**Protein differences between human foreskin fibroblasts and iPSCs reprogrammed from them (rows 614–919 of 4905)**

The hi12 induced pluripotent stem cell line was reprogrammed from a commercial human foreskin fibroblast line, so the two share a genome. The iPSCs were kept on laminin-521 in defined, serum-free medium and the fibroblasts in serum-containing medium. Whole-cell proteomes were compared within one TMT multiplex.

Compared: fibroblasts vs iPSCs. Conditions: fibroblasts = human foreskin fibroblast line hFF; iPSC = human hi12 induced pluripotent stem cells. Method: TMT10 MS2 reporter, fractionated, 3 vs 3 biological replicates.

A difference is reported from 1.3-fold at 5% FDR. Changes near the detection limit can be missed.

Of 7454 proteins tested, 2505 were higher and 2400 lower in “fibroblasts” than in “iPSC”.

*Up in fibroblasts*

| gene | fold | replicates agreeing |
| --- | --- | --- |
| TBC1D2 | 6.3× | 3/3 |
| CUEDC1 | 6.3× | 3/3 |
| SLC16A7 | 6.3× | 3/3 |
| MAST1 | 6.2× | 3/3 |
| IDUA | 6.2× | 3/3 |
| APPL2 | 6.2× | 3/3 |
| SIRT2 | 6.2× | 3/3 |
| MRGPRF | 6.2× | 3/3 |
| SH2D4A | 6.2× | 3/3 |
| ANXA2/ANXA2P2 | 6.2× | 3/3 |
| GLRX | 6.2× | 3/3 |
| LAYN | 6.1× | 3/3 |
| ASAP1 | 6.1× | 3/3 |
| PDLIM2 | 6.1× | 3/3 |
| NFKB1 | 6.1× | 3/3 |
| NDFIP1 | 6.1× | 3/3 |
| FAM168A | 6.1× | 3/3 |
| RIN1 | 6.1× | 3/3 |
| SYNC | 6.1× | 3/3 |
| CCN1 | 6× | 3/3 |
| ZEB1 | 6× | 3/3 |
| CFL2 | 6× | 3/3 |
| SERPINB6 | 6× | 3/3 |
| CLDN11 | 6× | 3/3 |
| EML2 | 6× | 3/3 |
| ANXA5 | 6× | 3/3 |
| CASP4 | 6× | 3/3 |
| THBS2 | 6× | 3/3 |
| JCAD | 5.9× | 3/3 |
| NID2 | 5.9× | 3/3 |
| ARMC9 | 5.9× | 3/3 |
| ANTXR1 | 5.9× | 3/3 |
| MIEN1 | 5.9× | 3/3 |
| SH3BGRL3 | 5.8× | 3/3 |
| SLC35F6 | 5.8× | 3/3 |
| GNS | 5.8× | 3/3 |
| MYPN | 5.8× | 3/3 |
| SH3PXD2A | 5.8× | 3/3 |
| MTSS2 | 5.8× | 3/3 |
| SLC67A1 | 5.8× | 3/3 |
| CBX8 | 5.7× | 3/3 |
| GBE1 | 5.7× | 3/3 |
| B2M | 5.7× | 3/3 |
| PRSS23 | 5.7× | 3/3 |
| IFIT5 | 5.6× | 3/3 |
| KCNMA1 | 5.6× | 3/3 |
| BICC1 | 5.6× | 3/3 |
| TNS2 | 5.6× | 3/3 |
| USP40 | 5.6× | 3/3 |
| CKAP4 | 5.6× | 3/3 |
| STBD1 | 5.5× | 3/3 |
| DSEL | 5.5× | 3/3 |
| PRAF2 | 5.5× | 3/3 |
| PLIN3 | 5.5× | 3/3 |
| ANXA6 | 5.5× | 3/3 |
| GSTK1 | 5.5× | 3/3 |
| BCAR3 | 5.5× | 3/3 |
| LTBP1 | 5.5× | 3/3 |
| CYB5R3 | 5.5× | 3/3 |
| PARP4 | 5.5× | 3/3 |
| CTSZ | 5.5× | 3/3 |
| CYP1B1 | 5.5× | 3/3 |
| TSPAN4 | 5.5× | 3/3 |
| ME3 | 5.4× | 3/3 |
| ITGA5 | 5.4× | 3/3 |
| CBR3 | 5.4× | 3/3 |
| ARHGEF17 | 5.4× | 3/3 |
| COMMD7 | 5.4× | 3/3 |
| H6PD | 5.3× | 3/3 |
| BASP1 | 5.3× | 3/3 |
| CYP27A1 | 5.3× | 3/3 |
| POT1 | 5.3× | 3/3 |
| ELOVL1 | 5.3× | 3/3 |
| GBA1 | 5.3× | 3/3 |
| AKT1 | 5.3× | 3/3 |
| TIMP2 | 5.3× | 3/3 |
| TNFRSF19 | 5.3× | 3/3 |
| STAT2 | 5.3× | 3/3 |
| PALM2AKAP2 | 5.3× | 3/3 |
| TMBIM1 | 5.3× | 3/3 |
| CXCL12 | 5.3× | 3/3 |
| CEP112 | 5.2× | 3/3 |
| CRIP2 | 5.2× | 3/3 |
| FHL2 | 5.2× | 3/3 |
| JUNB | 5.2× | 3/3 |
| EPS8 | 5.2× | 3/3 |
| EPHB2 | 5.2× | 3/3 |
| TNS3 | 5.2× | 3/3 |
| SYNM | 5.2× | 3/3 |
| SEMA5A | 5.2× | 3/3 |
| PPP3R1 | 5.2× | 3/3 |
| AXL | 5.1× | 3/3 |
| EHD3 | 5.1× | 3/3 |
| HOOK3 | 5.1× | 3/3 |
| DCBLD1 | 5.1× | 3/3 |
| SRGAP1 | 5.1× | 3/3 |
| PURA | 5.1× | 3/3 |
| DIAPH2 | 5.1× | 3/3 |
| PCDHGC3 | 5.1× | 3/3 |
| FNDC3B | 5.1× | 3/3 |
| CNTNAP1 | 5.1× | 3/3 |
| COLEC12 | 5.1× | 3/3 |
| UBASH3B | 5× | 3/3 |
| CHD3 | 5× | 3/3 |
| MARCKS | 5× | 3/3 |
| PDLIM4 | 5× | 3/3 |
| SSH1 | 5× | 3/3 |
| FAT4 | 5× | 3/3 |
| INF2 | 5× | 3/3 |
| TWF1 | 5× | 3/3 |
| CAV2 | 5× | 3/3 |
| CLMP | 5× | 3/3 |
| STEAP1 | 5× | 3/3 |
| BNIP3L | 5× | 3/3 |
| SMURF2 | 5× | 3/3 |
| KIAA0513 | 5× | 3/3 |
| S100A13 | 5× | 3/3 |
| CTSL | 5× | 3/3 |
| IGFBP4 | 5× | 3/3 |
| ZHX3 | 5× | 3/3 |
| GPC1 | 5× | 3/3 |
| PTGR3 | 5× | 3/3 |
| SGCB | 4.9× | 3/3 |
| ITPRID2 | 4.9× | 3/3 |
| ALCAM | 4.9× | 3/3 |
| CDH6 | 4.9× | 3/3 |
| PLXND1 | 4.9× | 3/3 |
| CDC42EP1 | 4.9× | 3/3 |
| COL7A1 | 4.9× | 3/3 |
| TLN1 | 4.9× | 3/3 |
| OSBPL5 | 4.9× | 3/3 |
| TGFBR2 | 4.9× | 3/3 |
| FHIP2A | 4.8× | 3/3 |
| DOCK5 | 4.8× | 3/3 |
| HSPB6 | 4.8× | 3/3 |
| TRIM16 | 4.8× | 3/3 |
| TOM1L2 | 4.8× | 3/3 |
| TAGLN2 | 4.8× | 3/3 |
| BLOC1S3 | 4.8× | 3/3 |
| MYH9 | 4.8× | 3/3 |
| TMEM109 | 4.8× | 3/3 |
| VSIR | 4.8× | 3/3 |
| CORO1C | 4.8× | 3/3 |
| DAAM2 | 4.8× | 3/3 |
| FYCO1 | 4.8× | 3/3 |
| GNG12 | 4.8× | 3/3 |
| MYO1C | 4.7× | 3/3 |
| SMPD1 | 4.7× | 3/3 |
| LRRFIP2 | 4.7× | 3/3 |
| PAPSS2 | 4.7× | 3/3 |
| EEA1 | 4.7× | 3/3 |
| CCDC93 | 4.7× | 3/3 |
| ANTXR2 | 4.7× | 3/3 |

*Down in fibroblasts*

| gene name | fold | replicates agreeing |
| --- | --- | --- |
| PRR36 | 3.8× | 3/3 |
| PPM1E | 3.8× | 3/3 |
| TWNK | 3.8× | 3/3 |
| ZMYM1 | 3.8× | 3/3 |
| PRIM1 | 3.8× | 3/3 |
| PSIP1 | 3.8× | 3/3 |
| TYRO3 | 3.8× | 3/3 |
| SOX13 | 3.8× | 3/3 |
| HAPLN3 | 3.8× | 3/3 |
| CORO2A | 3.8× | 3/3 |
| NHERF1 | 3.8× | 3/3 |
| GULP1 | 3.8× | 3/3 |
| SLC5A6 | 3.8× | 3/3 |
| BUB1 | 3.8× | 3/3 |
| CDK5RAP1 | 3.8× | 3/3 |
| NTHL1 | 3.7× | 3/3 |
| MCM10 | 3.7× | 3/3 |
| MYO5C | 3.7× | 3/3 |
| INCENP | 3.7× | 3/3 |
| MSH2 | 3.7× | 3/3 |
| KIF22 | 3.7× | 3/3 |
| SULT1A4/SULT1A3/SULT1A1 | 3.7× | 3/3 |
| LPL | 3.7× | 3/3 |
| MAD2L2 | 3.7× | 3/3 |
| GRPEL2 | 3.7× | 3/3 |
| PIF1 | 3.7× | 2/2 |
| CKB | 3.7× | 3/3 |
| TOP2A | 3.7× | 3/3 |
| EPB41L4B | 3.7× | 3/3 |
| UBN2 | 3.7× | 3/3 |
| ALPK3 | 3.7× | 3/3 |
| TACC3 | 3.7× | 3/3 |
| MTF2 | 3.7× | 3/3 |
| RBP1 | 3.7× | 3/3 |
| AURKA | 3.7× | 3/3 |
| SEPTIN3 | 3.6× | 3/3 |
| SMC1B | 3.6× | 3/3 |
| TDG | 3.6× | 3/3 |
| RAVER2 | 3.6× | 3/3 |
| VRTN | 3.6× | 3/3 |
| PHC1 | 3.6× | 3/3 |
| PALM3 | 3.6× | 3/3 |
| CBX2 | 3.6× | 3/3 |
| UBE2S | 3.6× | 3/3 |
| KPNA2 | 3.6× | 3/3 |
| LPCAT1 | 3.6× | 3/3 |
| NOPCHAP1 | 3.6× | 3/3 |
| MSH6 | 3.6× | 3/3 |
| TRIM28 | 3.6× | 3/3 |
| CTH | 3.6× | 3/3 |
| PAK1 | 3.6× | 3/3 |
| BEND3 | 3.6× | 3/3 |
| ZC3H8 | 3.6× | 3/3 |
| NECTIN1 | 3.5× | 2/2 |
| TPD52 | 3.5× | 3/3 |
| RAD51AP1 | 3.5× | 3/3 |
| SHTN1 | 3.5× | 3/3 |
| TXLNG | 3.5× | 3/3 |
| BIRC5 | 3.5× | 3/3 |
| PLK1 | 3.5× | 3/3 |
| SALL3 | 3.5× | 3/3 |
| ZNF813 | 3.5× | 3/3 |
| KLHL7 | 3.5× | 3/3 |
| PAIP2 | 3.5× | 3/3 |
| DDR1 | 3.5× | 3/3 |
| SKA2 | 3.5× | 3/3 |
| CLU | 3.4× | 3/3 |
| PAPOLG | 3.4× | 3/3 |
| CCDC152 | 3.4× | 3/3 |
| CKS2 | 3.4× | 3/3 |
| SLC29A1 | 3.4× | 3/3 |
| ARID3A | 3.4× | 3/3 |
| ZNF219 | 3.4× | 3/3 |
| PDCD2L | 3.4× | 3/3 |
| TDRKH | 3.4× | 3/3 |
| KIF21A | 3.4× | 3/3 |
| ZNF217 | 3.4× | 3/3 |
| HMMR | 3.4× | 3/3 |
| NASP | 3.4× | 3/3 |
| PUS7 | 3.3× | 3/3 |
| TGIF1 | 3.3× | 3/3 |
| TDRP | 3.3× | 3/3 |
| PPP1R17 | 3.3× | 3/3 |
| SCD | 3.3× | 3/3 |
| MRM3 | 3.3× | 3/3 |
| ZNF532 | 3.3× | 3/3 |
| TAF1C | 3.3× | 3/3 |
| KIF11 | 3.3× | 3/3 |
| CHKA | 3.3× | 3/3 |
| NARF | 3.3× | 3/3 |
| CHST10 | 3.3× | 3/3 |
| ERBB2 | 3.3× | 3/3 |
| ASPM | 3.3× | 3/3 |
| MND1 | 3.3× | 3/3 |
| LRATD2 | 3.3× | 3/3 |
| PARP1 | 3.3× | 3/3 |
| MTFP1 | 3.3× | 3/3 |
| SBNO1 | 3.3× | 3/3 |
| LIG1 | 3.3× | 3/3 |
| ALMS1 | 3.3× | 3/3 |
| ARHGAP4 | 3.3× | 3/3 |
| AP1G2 | 3.3× | 3/3 |
| LCK | 3.3× | 3/3 |
| CTSV | 3.3× | 3/3 |
| CHEK2 | 3.3× | 3/3 |
| NOS1AP | 3.3× | 3/3 |
| FANCI | 3.3× | 3/3 |
| ZNF691 | 3.2× | 3/3 |
| PATZ1 | 3.2× | 3/3 |
| UBE2E1 | 3.2× | 3/3 |
| ENY2 | 3.2× | 3/3 |
| MRFAP1 | 3.2× | 3/3 |
| ATAD5 | 3.2× | 3/3 |
| ZIC2 | 3.2× | 3/3 |
| ICE2 | 3.2× | 3/3 |
| PRR14L | 3.2× | 3/3 |
| PDZD4 | 3.2× | 3/3 |
| NBEAL2 | 3.2× | 3/3 |
| GPATCH4 | 3.2× | 3/3 |
| ZCCHC3 | 3.2× | 3/3 |
| PALB2 | 3.2× | 3/3 |
| KNOP1 | 3.2× | 3/3 |
| ZNF649 | 3.2× | 3/3 |
| RASGRP2 | 3.2× | 3/3 |
| KIF20B | 3.2× | 3/3 |
| APOD | 3.2× | 3/3 |
| MAZ | 3.2× | 3/3 |
| HJURP | 3.2× | 3/3 |
| KDM6A | 3.2× | 3/3 |
| BRPF3 | 3.1× | 3/3 |
| POLR3K | 3.1× | 3/3 |
| CHTF8 | 3.1× | 3/3 |
| CHD7 | 3.1× | 3/3 |
| MYC | 3.1× | 3/3 |
| PLEKHG3 | 3.1× | 3/3 |
| GRIP1 | 3.1× | 3/3 |
| HOMER1 | 3.1× | 3/3 |
| KIF2C | 3.1× | 3/3 |
| RABGAP1L | 3.1× | 3/3 |
| GTSE1 | 3.1× | 3/3 |
| SORBS1 | 3.1× | 3/3 |
| CENPE | 3.1× | 3/3 |
| AKIRIN1/AKIRIN2 | 3.1× | 3/3 |
| LIMD2 | 3.1× | 3/3 |
| CHAF1A | 3.1× | 3/3 |
| EPB41 | 3.1× | 3/3 |
| CKAP2 | 3.1× | 3/3 |
| ORC3 | 3.1× | 3/3 |
| KDM2B | 3× | 3/3 |
| BRD3 | 3× | 3/3 |
| FOXO1 | 3× | 3/3 |
| RBM41 | 3× | 3/3 |
| ZNF93 | 3× | 3/3 |